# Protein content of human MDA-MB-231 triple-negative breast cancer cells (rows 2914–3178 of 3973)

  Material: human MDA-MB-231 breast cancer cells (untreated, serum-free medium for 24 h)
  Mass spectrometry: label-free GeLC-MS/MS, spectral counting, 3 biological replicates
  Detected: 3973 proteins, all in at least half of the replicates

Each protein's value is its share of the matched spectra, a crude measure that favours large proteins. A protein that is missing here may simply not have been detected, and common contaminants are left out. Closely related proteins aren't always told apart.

E3 ubiquitin-protein ligase ARIH2 (ARIH2) [O95376]: 47 ppm; Protein FAM50A (FAM50A/FAM50B) [Q14320]: 47 ppm; Methylsterol monooxygenase 1 (MSMO1) [Q15800]: 47 ppm; Exosome complex component RRP43 (EXOSC8) [Q96B26]: 47 ppm; Transcriptional repressor protein YY1 (YY1/ZFP42) [P25490]: 47 ppm; Tyrosine-protein kinase JAK1 (JAK1) [P23458]: 47 ppm; Trafficking protein particle complex subunit 3 (TRAPPC3) [O43617]: 47 ppm; L-aminoadipate-semialdehyde dehydrogenase-phosphopantetheinyl transferase (AASDHPPT) [Q9NRN7]: 47 ppm; CKLF-like MARVEL transmembrane domain-containing protein 6 (CMTM6) [Q9NX76]: 47 ppm; Phosphoribosyl pyrophosphate synthase-associated protein 2 (PRPSAP2) [O60256]: 47 ppm; UDP-N-acetylhexosamine pyrophosphorylase-like protein 1 (UAP1L1) [Q3KQV9]: 47 ppm; Ras-related GTP-binding protein C (RRAGC/RRAGD) [Q9HB90]: 47 ppm; Adipose-secreted signaling protein (ADISSP) [Q9GZN8]: 47 ppm; Palmitoyltransferase ZDHHC5 (ZDHHC5) [Q9C0B5]: 47 ppm; SHC-transforming protein 1 (SHC1/SHC2) [P29353]: 47 ppm; Lysyl oxidase homolog 2 (LOXL2) [Q9Y4K0]: 47 ppm; Huntingtin (HTT) [P42858]: 47 ppm; Collagen alpha-1(VI) chain (COL6A1) [P12109]: 47 ppm.
Kinesin-like protein KIF21A (KIF21A) [Q7Z4S6]: 47 ppm; 5'-nucleotidase domain-containing protein 1 (NT5DC1) [Q5TFE4]: 47 ppm; REST corepressor 1 (RCOR1) [Q9UKL0]: 47 ppm, detected in 2 of 3; D-glutamate cyclase, mitochondrial (DGLUCY) [Q7Z3D6]: 47 ppm, detected in 2 of 3; Serine/arginine-rich splicing factor 4 (SRSF4) [Q08170]: 47 ppm; Protein PALS1 (PALS1) [Q8N3R9]: 47 ppm; Molybdopterin synthase catalytic subunit (MOCS2) [O96007]: 47 ppm; Kin of IRRE-like protein 1 (KIRREL1) [Q96J84]: 47 ppm; Cytosolic Fe-S cluster assembly factor NUBP2 (NUBP2) [Q9Y5Y2]: 47 ppm; Glutamine amidotransferase-like class 1 domain-containing protein 3, mitochondrial (GATD3) [P0DPI2]: 47 ppm; Large ribosomal subunit protein mL48 (MRPL48) [Q96GC5]: 47 ppm; Large ribosomal subunit protein bL21m (MRPL21) [Q7Z2W9]: 47 ppm; E3 ubiquitin-protein ligase LRSAM1 (LRSAM1) [Q6UWE0]: 47 ppm; Transport and Golgi organization protein 6 homolog (TANGO6) [Q9C0B7]: 47 ppm; WD repeat domain phosphoinositide-interacting protein 4 (WDR45) [Q9Y484]: 47 ppm; Integrator complex subunit 4 (INTS4) [Q96HW7]: 47 ppm; E3 ubiquitin-protein ligase HERC2 (HERC2) [O95714]: 47 ppm; Acyl-coenzyme A thioesterase MBLAC2 (MBLAC2) [Q68D91]: 47 ppm.
PH-interacting protein (PHIP) [Q8WWQ0]: 47 ppm; Bcl2-associated agonist of cell death (BAD) [Q92934]: 47 ppm; Ubiquitin carboxyl-terminal hydrolase 28 (USP28) [Q96RU2]: 47 ppm; NADH dehydrogenase [ubiquinone] iron-sulfur protein 7, mitochondrial (NDUFS7) [O75251]: 47 ppm; F-actin-uncapping protein LRRC16A (CARMIL1) [Q5VZK9]: 47 ppm; Integrin beta-6 (ITGB6) [P18564]: 47 ppm; Large ribosomal subunit protein bL32m (MRPL32) [Q9BYC8]: 47 ppm; Anoctamin-6 (ANO6) [Q4KMQ2]: 47 ppm; RNA-binding protein 34 (RBM34) [P42696]: 47 ppm; Brefeldin A-inhibited guanine nucleotide-exchange protein 3 (ARFGEF3) [Q5TH69]: 46 ppm; Kinetochore protein Nuf2 (NUF2) [Q9BZD4]: 46 ppm; 5'-nucleotidase domain-containing protein 3 (NT5DC3) [Q86UY8]: 46 ppm; SRSF protein kinase 2 (SRPK2) [P78362]: 46 ppm; CDK5 regulatory subunit-associated protein 3 (CDK5RAP3) [Q96JB5]: 46 ppm; Protein ITPRID2 (ITPRID2) [P28290]: 46 ppm; NADH dehydrogenase [ubiquinone] 1 beta subcomplex subunit 11, mitochondrial (NDUFB11) [Q9NX14]: 46 ppm; Sulfiredoxin-1 (SRXN1) [Q9BYN0]: 46 ppm; EF-hand domain-containing protein D1 (EFHD1) [Q9BUP0]: 46 ppm.
Myelin expression factor 2 (MYEF2) [Q9P2K5]: 46 ppm; Discoidin, CUB and LCCL domain-containing protein 2 (DCBLD2) [Q96PD2]: 46 ppm; Zinc finger CCCH-type with G patch domain-containing protein (ZGPAT) [Q8N5A5]: 46 ppm; Large ribosomal subunit protein mL65 (MRPS30) [Q9NP92]: 46 ppm; ADP-ribosylation factor-like protein 8A (ARL8A) [Q96BM9]: 46 ppm; Zinc finger Ran-binding domain-containing protein 2 (ZRANB2) [O95218]: 46 ppm; Conserved oligomeric Golgi complex subunit 1 (COG1) [Q8WTW3]: 46 ppm; SUZ RNA-binding domain-containing (SZRD1) [Q7Z422]: 46 ppm; AP-2 complex subunit sigma (AP2S1) [P53680]: 46 ppm, detected in 2 of 3; Serine/threonine-protein kinase TAO1 (TAOK1) [Q7L7X3]: 46 ppm, detected in 2 of 3; Threonylcarbamoyladenosine tRNA methylthiotransferase (CDKAL1) [Q5VV42]: 46 ppm, detected in 2 of 3; Autophagy protein 5 (ATG5) [Q9H1Y0]: 46 ppm; Protein S100-P (S100P) [P25815]: 46 ppm; Translation machinery-associated protein 16 (TMA16) [Q96EY4]: 46 ppm; Mitotic deacetylase-associated SANT domain protein (MIDEAS) [Q6PJG2]: 46 ppm; Zinc finger protein ubi-d4 (DPF2) [Q92785]: 46 ppm; Probable glutathione peroxidase 8 (GPX8) [Q8TED1]: 46 ppm; Serine/threonine-protein phosphatase PP1-gamma catalytic subunit (PPP1CC) [P36873]: 46 ppm.
Formin-binding protein 1 (FNBP1) [Q96RU3]: 45 ppm; Urokinase-type plasminogen activator (PLAU) [P00749]: 45 ppm; E3 ubiquitin-protein ligase ARIH1 (ARIH1) [Q9Y4X5]: 45 ppm; Cleavage stimulation factor subunit 2 tau variant (CSTF2T) [Q9H0L4]: 45 ppm; Kinesin light chain 4 (KLC4) [Q9NSK0]: 45 ppm; Integral membrane protein 2B (ITM2B) [Q9Y287]: 45 ppm; Coiled-coil domain-containing protein 93 (CCDC93) [Q567U6]: 45 ppm; Dipeptidyl peptidase 1 (CTSC) [P53634]: 45 ppm, detected in 2 of 3; TSC22 domain family protein 1 (TSC22D1) [Q15714]: 45 ppm, detected in 2 of 3; Protein FAM114A2 (FAM114A2) [Q9NRY5]: 43 ppm, detected in 2 of 3; Trafficking protein particle complex subunit 6B (TRAPPC6B) [Q86SZ2]: 43 ppm, detected in 2 of 3; NADH dehydrogenase [ubiquinone] 1 alpha subcomplex subunit 6 (NDUFA6) [P56556]: 43 ppm, detected in 2 of 3; Nestin (NES) [P48681]: 43 ppm, detected in 2 of 3; cAMP-regulated phosphoprotein 19 (ARPP19) [P56211]: 43 ppm; Large subunit GTPase 1 homolog (LSG1) [Q9H089]: 43 ppm; Cleavage and polyadenylation specificity factor subunit 4 (CPSF4) [O95639]: 43 ppm, detected in 2 of 3; Ubiquitin-conjugating enzyme E2 Z (UBE2Z) [Q9H832]: 42 ppm; 60S ribosome subunit biogenesis protein NIP7 homolog (NIP7) [Q9Y221]: 42 ppm.
Probable cysteine--tRNA ligase, mitochondrial (CARS2) [Q9HA77]: 42 ppm; General transcription and DNA repair factor IIH helicase subunit XPD (ERCC2) [P18074]: 42 ppm; SPRY domain-containing protein 7 (SPRYD7) [Q5W111]: 42 ppm; Caspase-3 (CASP3) [P42574]: 42 ppm; Pseudouridylate synthase 1 homolog (PUS1) [Q9Y606]: 42 ppm; NF-kappa-B essential modulator (IKBKG) [Q9Y6K9]: 42 ppm; Serine/threonine-protein phosphatase 6 regulatory ankyrin repeat subunit A (ANKRD28/ANKRD44) [O15084]: 42 ppm; Partitioning defective 6 homolog beta (PARD6B) [Q9BYG5]: 42 ppm; Vacuolar protein sorting-associated protein 4A (VPS4A) [Q9UN37]: 42 ppm; Syntaxin-6 (STX6) [O43752]: 42 ppm; Misshapen-like kinase 1 (MINK1) [Q8N4C8]: 42 ppm; Conserved oligomeric Golgi complex subunit 5 (COG5) [Q9UP83]: 42 ppm; DNA polymerase delta subunit 2 (POLD2) [P49005]: 42 ppm; Phosphatidylinositol 4-kinase alpha (PI4KA/PI4KAP1) [P42356]: 42 ppm; Protein Hikeshi (HIKESHI) [Q53FT3]: 42 ppm; Bifunctional arginine demethylase and lysyl-hydroxylase JMJD6 (JMJD6) [Q6NYC1]: 42 ppm; DNA mismatch repair protein Mlh1 (MLH1) [P40692]: 42 ppm; Solute carrier family 12 member 4 (SLC12A4/SLC12A6) [Q9UP95]: 42 ppm.
Cilia- and flagella-associated protein 20 (CFAP20) [Q9Y6A4]: 42 ppm; Leukocyte surface antigen CD47 (CD47) [Q08722]: 42 ppm; Splicing factor, arginine/serine-rich 19 (SCAF1) [Q9H7N4]: 42 ppm; CD276 antigen (CD276) [Q5ZPR3]: 42 ppm; S1 RNA-binding domain-containing protein 1 (SRBD1) [Q8N5C6]: 42 ppm; RNA 2'-O-methyltransferase FBLL1 (FBLL1) [A6NHQ2]: 42 ppm; Adenosine 5'-monophosphoramidase HINT3 (HINT3) [Q9NQE9]: 42 ppm; Nuclear receptor 2C2-associated protein (NR2C2AP) [Q86WQ0]: 42 ppm; Glycerol-3-phosphate acyltransferase 4 (GPAT4) [Q86UL3]: 42 ppm; Plasma membrane ascorbate-dependent reductase CYBRD1 (CYBRD1) [Q53TN4]: 42 ppm; Mediator of RNA polymerase II transcription subunit 15 (MED15) [Q96RN5]: 42 ppm; Serine/threonine-protein kinase 26 (STK26) [Q9P289]: 42 ppm; Ribosomal protein eL42-like (RPL36AL/RPL36A) [Q969Q0]: 42 ppm; 60S ribosomal export protein NMD3 (NMD3) [Q96D46]: 42 ppm; Serine/threonine-protein kinase SMG1 (SMG1) [Q96Q15]: 42 ppm; Serine incorporator 3 (SERINC3) [Q13530]: 42 ppm; THO complex subunit 5 (THOC5) [Q13769]: 42 ppm; Insulin-like growth factor-binding protein 1 (IGFBP1) [P08833]: 42 ppm.
Integrator complex subunit 7 (INTS7) [Q9NVH2]: 42 ppm; Translocation protein SEC62 (SEC62) [Q99442]: 42 ppm; Large ribosomal subunit protein mL62 (MRPL58) [Q14197]: 42 ppm; CGG triplet repeat-binding protein 1 (CGGBP1) [Q9UFW8]: 42 ppm; DnaJ homolog subfamily B member 12 (DNAJB12) [Q9NXW2]: 42 ppm; Endoplasmic reticulum lectin 1 (ERLEC1) [Q96DZ1]: 42 ppm; Axin interactor, dorsalization-associated protein (AIDA) [Q96BJ3]: 42 ppm; Vesicle transport protein SEC20 (BNIP1) [Q12981]: 42 ppm; Serine/threonine-protein kinase Nek7 (NEK7/NEK6) [Q8TDX7]: 42 ppm; Cytochrome c oxidase subunit 6C (COX6C) [P09669]: 41 ppm; E1A-binding protein p400 (EP400) [Q96L91]: 41 ppm; CTTNBP2 N-terminal-like protein (CTTNBP2NL) [Q9P2B4]: 41 ppm; ATPase family gene 2 protein homolog B (AFG2B) [Q9BVQ7]: 41 ppm; Lysophospholipid acyltransferase LPCAT4 (LPCAT4) [Q643R3]: 41 ppm; E3 ubiquitin-protein ligase listerin (LTN1) [O94822]: 41 ppm; Mitogen-activated protein kinase 3 (MAPK3) [P27361]: 41 ppm; WD repeat and FYVE domain-containing protein 1 (WDFY1) [Q8IWB7]: 41 ppm; Elongation factor G, mitochondrial (GFM1) [Q96RP9]: 41 ppm.
Protein farnesyltransferase/geranylgeranyltransferase type-1 subunit alpha (FNTA) [P49354]: 41 ppm; Mediator of RNA polymerase II transcription subunit 23 (MED23) [Q9ULK4]: 41 ppm; Coiled-coil domain-containing protein 50 (CCDC50) [Q8IVM0]: 41 ppm; Beta-2-syntrophin (SNTB2) [Q13425]: 41 ppm; Receptor-type tyrosine-protein phosphatase kappa (PTPRK) [Q15262]: 41 ppm; Ubiquitin-fold modifier 1 (UFM1) [P61960]: 41 ppm; M-phase phosphoprotein 8 (MPHOSPH8) [Q99549]: 41 ppm; CCR4-NOT transcription complex subunit 3 (CNOT3) [O75175]: 41 ppm; DNA repair protein XRCC4 (XRCC4) [Q13426]: 41 ppm; Splicing factor 3B subunit 4 (SF3B4) [Q15427]: 41 ppm; RNA polymerase-associated protein RTF1 homolog (RTF1) [Q92541]: 41 ppm; Deubiquitinase OTUD6B (OTUD6B) [Q8N6M0]: 41 ppm; Stathmin-2 (STMN2) [Q93045]: 41 ppm; SPRY domain-containing protein 4 (SPRYD4) [Q8WW59]: 41 ppm; Multifunctional methyltransferase subunit TRM112-like protein (TRMT112) [Q9UI30]: 41 ppm; Ras GTPase-activating protein nGAP (RASAL2) [Q9UJF2]: 41 ppm; Retrotransposon-derived protein PEG10 (PEG10) [Q86TG7]: 41 ppm; Sorting nexin-4 (SNX4) [O95219]: 41 ppm.
Protein tyrosine phosphatase type IVA 1 (PTP4A1) [Q93096]: 41 ppm; Mitochondrial import inner membrane translocase subunit Tim13 (TIMM13) [Q9Y5L4]: 41 ppm; Large ribosomal subunit protein uL1m (MRPL1) [Q9BYD6]: 41 ppm; Ephrin type-B receptor 2 (EPHB2) [P29323]: 41 ppm; Acyl-CoA (8-3)-desaturase (FADS1) [O60427]: 41 ppm; ATP-dependent RNA helicase DDX51 (DDX51) [Q8N8A6]: 41 ppm; UPF0461 protein C5orf24 (C5orf24) [Q7Z6I8]: 41 ppm; Chromodomain-helicase-DNA-binding protein 2 (CHD2) [O14647]: 41 ppm; Fibroblast growth factor-binding protein 3 (FGFBP3) [Q8TAT2]: 41 ppm; Large ribosomal subunit protein mL41 (MRPL41) [Q8IXM3]: 41 ppm; Protein phosphatase 1B (PPM1B) [O75688]: 41 ppm; Endoplasmic reticulum mannosyl-oligosaccharide 1,2-alpha-mannosidase (MAN1B1) [Q9UKM7]: 41 ppm; MAP/microtubule affinity-regulating kinase 3 (MARK3) [P27448]: 41 ppm; Ubiquitin-conjugating enzyme E2 T (UBE2T) [Q9NPD8]: 41 ppm; Nucleolar protein 14 (NOP14) [P78316]: 41 ppm, detected in 2 of 3; RNA N(6)-adenosine-methyltransferase METTL16 (METTL16) [Q86W50]: 41 ppm; Centrosomal protein of 97 kDa (CEP97) [Q8IW35]: 41 ppm; Medium-chain acyl-CoA ligase ACSF2, mitochondrial (ACSF2) [Q96CM8]: 41 ppm.
Syntaxin-5 (STX5) [Q13190]: 41 ppm; ER membrane protein complex subunit 2 (EMC2) [Q15006]: 41 ppm; Mesoderm induction early response protein 1 (MIER1) [Q8N108]: 41 ppm; ADP-ribose glycohydrolase OARD1 (OARD1) [Q9Y530]: 41 ppm; Ribosome production factor 2 homolog (RPF2) [Q9H7B2]: 41 ppm; Homeobox protein cut-like 1 (CUX1) [P39880]: 41 ppm; Protein SCO1 homolog, mitochondrial (SCO1) [O75880]: 41 ppm; GTPase HRas (HRAS) [P01112]: 41 ppm; Caspase-7 (CASP7) [P55210]: 41 ppm; TBC1 domain family member 15 (TBC1D15) [Q8TC07]: 41 ppm; SURP and G-patch domain-containing protein 1 (SUGP1) [Q8IWZ8]: 41 ppm; Mitochondrial import inner membrane translocase subunit Tim23 (TIMM23/TIMM23B) [O14925]: 41 ppm; Melanoma inhibitory activity protein 2 (MIA2) [Q96PC5]: 41 ppm; Costars family protein ABRACL (ABRACL) [Q9P1F3]: 41 ppm; Serine/threonine-protein phosphatase CPPED1 (CPPED1) [Q9BRF8]: 41 ppm; E3 ubiquitin-protein ligase AMFR (AMFR) [Q9UKV5]: 41 ppm; Apoptosis-associated speck-like protein containing a CARD (PYCARD) [Q9ULZ3]: 41 ppm; Telomerase RNA component interacting RNase (TRIR) [Q9BQ61]: 41 ppm.
Platelet-derived growth factor receptor beta (PDGFRB) [P09619]: 41 ppm; Protein-S-isoprenylcysteine O-methyltransferase (ICMT) [O60725]: 41 ppm; Small ribosomal subunit protein bS1m (MRPS28) [Q9Y2Q9]: 41 ppm; Kinesin-like protein KIF3B (KIF3B) [O15066]: 41 ppm; Disks large-associated protein 4 (DLGAP4) [Q9Y2H0]: 41 ppm; Endoplasmic reticulum metallopeptidase 1 (ERMP1) [Q7Z2K6]: 41 ppm; E3 ubiquitin-protein ligase TRIM21 (TRIM21) [P19474]: 41 ppm; Methylthioribulose-1-phosphate dehydratase (APIP) [Q96GX9]: 41 ppm; Transducin-like enhancer protein 3 (TLE3) [Q04726]: 41 ppm; TGF-beta-activated kinase 1 and MAP3K7-binding protein 1 (TAB1) [Q15750]: 41 ppm; Ataxin-7-like protein 3B (ATXN7L3B) [Q96GX2]: 41 ppm; Endoplasmic reticulum-Golgi intermediate compartment protein 3 (ERGIC3) [Q9Y282]: 41 ppm; COMM domain-containing protein 4 (COMMD4) [Q9H0A8]: 41 ppm; Syndecan-2 (SDC2) [P34741]: 41 ppm; Dihydrofolate reductase (DHFR) [P00374]: 41 ppm; Transforming growth factor beta-2 proprotein (TGFB2) [P61812]: 41 ppm; Ubiquitin-conjugating enzyme E2 G1 (UBE2G1) [P62253]: 41 ppm; Chromobox protein homolog 1 (CBX1) [P83916]: 41 ppm.
SLIT-ROBO Rho GTPase-activating protein 2 (SRGAP2/SRGAP2B/SRGAP2C) [O75044]: 41 ppm; Zinc finger CCCH-type antiviral protein 1-like (ZC3HAV1L) [Q96H79]: 41 ppm; Aurora kinase A (AURKA/AURKC) [O14965]: 41 ppm; Elongator complex protein 3 (ELP3) [Q9H9T3]: 41 ppm; Cytochrome b-c1 complex subunit 9 (UQCR10) [Q9UDW1]: 41 ppm; SWI/SNF-related matrix-associated actin-dependent regulator of chromatin subfamily B member 1 (SMARCB1) [Q12824]: 41 ppm; Oxidized purine nucleoside triphosphate hydrolase (NUDT1) [P36639]: 41 ppm; Type-1 angiotensin II receptor-associated protein (AGTRAP) [Q6RW13]: 41 ppm; E3 ubiquitin-protein ligase UBR1 (UBR1) [Q8IWV7]: 40 ppm, detected in 2 of 3; Serine/arginine-rich splicing factor 10 (SRSF10/SRSF12) [O75494]: 40 ppm; CCR4-NOT transcription complex subunit 7 (CNOT7) [Q9UIV1]: 40 ppm; DNA-directed RNA polymerases I, II, and III subunit RPABC3 (POLR2H) [P52434]: 40 ppm; Peflin (PEF1) [Q9UBV8]: 40 ppm; Charged multivesicular body protein 2b (CHMP2B) [Q9UQN3]: 40 ppm; AP-1 complex subunit sigma-1A (AP1S1) [P61966]: 40 ppm; Leucine-rich repeat-containing G-protein coupled receptor 4 (LGR4) [Q9BXB1]: 40 ppm; Ankyrin repeat and LEM domain-containing protein 2 (ANKLE2) [Q86XL3]: 40 ppm; TOX high mobility group box family member 4 (TOX4/TOX3/TOX2/…) [O94842]: 40 ppm.
Receptor-type tyrosine-protein phosphatase F (PTPRF) [P10586]: 40 ppm; Transcription factor BTF3 homolog 4 (BTF3L4) [Q96K17]: 40 ppm; Methyltransferase-like 26 (METTL26) [Q96S19]: 40 ppm; Pre-mRNA-splicing factor SPF27 (BCAS2) [O75934]: 40 ppm; Splicing factor 45 (RBM17) [Q96I25]: 40 ppm; Ribosomal protein S6 kinase alpha-4 (RPS6KA4/RPS6KA5) [O75676]: 40 ppm; Small kinetochore-associated protein (KNSTRN) [Q9Y448]: 40 ppm; Alkaline phosphatase, placental type (ALPP/ALPG/ALPI) [P05187]: 40 ppm; A-kinase anchor protein 9 (AKAP9) [Q99996]: 40 ppm; Microfibrillar-associated protein 1 (MFAP1) [P55081]: 40 ppm; Biogenesis of lysosome-related organelles complex 1 subunit 3 (BLOC1S3) [Q6QNY0]: 40 ppm; Protein NEDD1 (NEDD1) [Q8NHV4]: 40 ppm; Peptidyl-prolyl cis-trans isomerase FKBP2 (FKBP2) [P26885]: 40 ppm, detected in 2 of 3; Transforming acidic coiled-coil-containing protein 2 (TACC2) [O95359]: 40 ppm, detected in 2 of 3; Calcium-transporting ATPase type 2C member 1 (ATP2C1) [P98194]: 40 ppm, detected in 2 of 3; Ragulator complex protein LAMTOR3 (LAMTOR3) [Q9UHA4]: 40 ppm; Putative phospholipase B-like 2 (PLBD2) [Q8NHP8]: 40 ppm; Antigen peptide transporter 1 (TAP1) [Q03518]: 40 ppm.
Nucleolar complex protein 3 homolog (NOC3L) [Q8WTT2]: 40 ppm; E3 ubiquitin-protein ligase Midline-1 (MID1) [O15344]: 39 ppm, detected in 2 of 3; Cytochrome c oxidase subunit 6A1, mitochondrial (COX6A1) [P12074]: 39 ppm, detected in 2 of 3; Conserved oligomeric Golgi complex subunit 6 (COG6) [Q9Y2V7]: 39 ppm; Nucleoporin p58/p45 (NUP58) [Q9BVL2]: 39 ppm; mRNA-capping enzyme (RNGTT) [O60942]: 39 ppm; N(6)-adenosine-methyltransferase catalytic subunit METTL3 (METTL3) [Q86U44]: 39 ppm; YTH domain-containing family protein 1 (YTHDF1) [Q9BYJ9]: 39 ppm; Lysosomal acid phosphatase (ACP2) [P11117]: 39 ppm; SLC35A4 upstream open reading frame protein (SLC35A4) [L0R6Q1]: 39 ppm; ATP synthase peripheral stalk subunit F6, mitochondrial (ATP5PF) [P18859]: 39 ppm, detected in 2 of 3; GPI-anchor transamidase component PIGS (PIGS) [Q96S52]: 38 ppm, detected in 2 of 3; Trafficking protein particle complex subunit 4 (TRAPPC4) [Q9Y296]: 37 ppm, detected in 2 of 3.